Mus musculus Methyltransferase-like protein 22 (Mettl22)

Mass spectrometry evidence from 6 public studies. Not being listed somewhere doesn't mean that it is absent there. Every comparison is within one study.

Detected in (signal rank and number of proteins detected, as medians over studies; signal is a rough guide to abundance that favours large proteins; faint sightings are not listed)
- primary neurons [rank 5200 of 9200 (1 study)]
- brain [rank 6100 of 11000 (1 study)]

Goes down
- Compound 27 Elovl1 inhibitor (5 days) vs vehicle, in cytoplasmic fraction of bone marrow cells from INR leukemic mice co-cultured with bone marrow endothelial cells: 1.7x (n=3)

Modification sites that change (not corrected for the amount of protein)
- S120 phosphorylation (Q8R1C6): ruxolitinib and EPO vs EPO alone, wild-type JAK2, in mouse Ba/F3 pro-B cells expressing JAK2: 1.8x lower (n=4)
- S120 phosphorylation (Q8R1C6): MEK inhibitor vs DMSO, in mouse Ba/F3 pro-B cells expressing JAK2 V617F: 1.9x higher (n=4)
- S120 phosphorylation (Q8R1C6): 450 mOsm/l medium vs 350 mOsm/l control, both at 37 °C, in quiescent primary lung fibroblasts from mice, grown to confluence in culture: 2.1x lower (n=2)
- S120 phosphorylation (Q8R1C6): 32 °C vs 37 °C, both in 350 mOsm/l medium, in quiescent primary lung fibroblasts from mice, grown to confluence in culture: 1.8x higher (n=2)
- S120 phosphorylation (Q8R1C6): compound 258 (30 min) vs vehicle (30 min), in muscle bundles of mice: 1.8x higher (n=5)